Rattus norvegicus Slc44a1 (Choline transporter-like protein 1)

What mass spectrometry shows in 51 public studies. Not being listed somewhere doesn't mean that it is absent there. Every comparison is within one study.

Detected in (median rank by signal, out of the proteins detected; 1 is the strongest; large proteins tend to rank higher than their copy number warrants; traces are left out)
* blood	#140 of 1400 (1 study)
* oligodendrocyte precursor cells	#440 of 3400 (1 study)
* trigeminal ganglion	#530 of 4800 (1 study)
* cochlea	#390 of 2000 (1 study)
* cerebellar white matter	#810 of 4900 (1 study)
* spinal cord	#940 of 5500 (4 studies, 710 to 1400)
* hippocampus	#1100 of 4800 (7 studies, 620 to 3100)
* bone marrow mesenchymal stromal cells	#1500 of 7300 (1 study)
* frontal cortex	#1500 of 5800 (2 studies, 1100 to 1900)
* prostate	#1200 of 3900 (1 study)
* colon	#890 of 1800 (1 study)
* lung	#1700 of 6400 (2 studies, 1600 to 1700)
* spinal dorsal horn	#880 of 1700 (1 study)
* neocortex	#1300 of 3300 (1 study)
* cardiomyocyte-neuron co-culture	#1100 of 2500 (1 study)
* lateral septum	#1400 of 3800 (1 study)
* brain	#1400 of 3300 (5 studies, 760 to 2300)
* cerebellum molecular layer	#1700 of 5100 (1 study)
* Sertoli cells	#1600 of 4400 (1 study)
* submandibular gland	#1700 of 4700 (1 study)
* C6 cells	#920 of 1300 (1 study)
* R28 cells	#2300 of 4200 (1 study)
* INS-1E cells	#3600 of 10000 (1 study)
* medial amygdala	#2400 of 4500 (1 study)
* liver	#2600 of 4800 (2 studies, 770 to 4400)
* left atrium	#3000 of 5600 (1 study)
* right atrium	#3100 of 5700 (1 study)
* glomerulus	#3300 of 6200 (1 study)
* thymus	#2700 of 3800 (1 study)
* INS-1 cells	#3100 of 5000 (1 study)
* cortical neurons	#3000 of 4700 (1 study)
* right ventricle	#3300 of 5300 (1 study)
* NR8383 cells	#3600 of 6000 (1 study)
* neurointermediate lobe of pituitary	#4100 of 7400 (2 studies, 3400 to 4800)
* left ventricle	#3700 of 5400 (1 study)
* cultured neuronal cells	#4100 of 6300 (1 study)

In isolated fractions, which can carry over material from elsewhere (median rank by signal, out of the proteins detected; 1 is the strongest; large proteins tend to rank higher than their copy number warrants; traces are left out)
* L6 myoblasts, membranes	#1100 of 6200 (1 study)
* frontal cortex, synaptosomes	#1700 of 6700 (1 study)

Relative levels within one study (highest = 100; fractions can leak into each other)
* microvascular fragment spheroids 100, angiotumoroids 29
* fractions of INS-1E cells: whole 100, nucleus 98, membranes 85, cytoplasm 6

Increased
* angiotumoroids of primary rat breast tumor cells co-cultured with adipose-derived microvascular fragments in low-attachment culture vs spheroids of primary rat breast tumor cells grown in low-attachment culture | angiotumoroid (tumor cells plus microvascular fragments) vs tumor cell spheroid | quantified only in Angiotumoroid (n=4)
* neonatal rat ventricular myocytes in culture | Tbx18 transduction vs GFP transduction | 1.3x (n=5)
* primary oligodendrocyte precursor cells from neonatal rat cortex, differentiated in culture | 6 days of differentiation vs undifferentiated | 2.4x (n=2)

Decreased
* angiotumoroids of primary rat breast tumor cells co-cultured with adipose-derived microvascular fragments in low-attachment culture vs spheroids of rat adipose-derived microvascular fragments grown in low-attachment culture | angiotumoroid (tumor cells plus microvascular fragments) vs microvascular fragment spheroid | 3.3x (n=4)
* hippocampus of 8.5-month-old male rats | NHE6 knockout vs wild type | 1.6x (n=7)
* membrane-enriched fraction of rat L6 myoblast cell line differentiated into myotubes | 3 days of differentiation vs undifferentiated myoblasts | 2.2x (n=3)
* membrane-enriched fraction of rat L6 myoblast cell line differentiated into myotubes | 7-day myotubes vs undifferentiated myoblasts | 2.5x (n=3)

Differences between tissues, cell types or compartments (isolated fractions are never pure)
* Rattus norvegicus brain | synaptic vesicle fraction vs synaptosome fraction | 2.9x higher (n=3)
* Rattus norvegicus INS-1E cells | cytoplasm vs total lysate | 29x lower (n=3)
* Rattus norvegicus | tubules vs glomeruli, after ex vivo perifusion | 3.8x lower (n=3)